**3-hydroxy-3-methylglutaryl coenzyme A synthase (LOC100788028) in Glycine max [I1JA26]**

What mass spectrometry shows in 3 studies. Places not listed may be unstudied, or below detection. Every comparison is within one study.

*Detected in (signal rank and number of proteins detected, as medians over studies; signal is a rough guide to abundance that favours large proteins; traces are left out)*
  leaf  rank 820 of 7200 (1 study)
  radicle  rank 1200 of 3100 (1 study)
  root  rank 3100 of 5500 (1 study)